Title: DnaJ homolog subfamily C member 21 (dnajc21), Danio rerio [Q6PGY5]

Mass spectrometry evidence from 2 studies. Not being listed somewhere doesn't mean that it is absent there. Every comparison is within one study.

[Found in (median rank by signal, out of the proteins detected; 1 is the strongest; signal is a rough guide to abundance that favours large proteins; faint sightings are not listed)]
• sperm	no. 2300 of 4700 (1 study)
• PAC2 cells	no. 4300 of 6400 (1 study)

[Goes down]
• day 14 (stationary phase) vs day 8 (exponential phase) [zebrafish PAC2 embryonic cell line cultured cells]: 2x (n=4)
• day 28 (late stationary phase) vs day 4 (early exponential phase) [zebrafish PAC2 embryonic cell line cultured cells]: 2.2x (n=3)
• day 18 (early stationary phase) vs day 7 (mid-exponential phase) [zebrafish PAC2 embryonic cell line cultured cells]: 2.3x (n=3)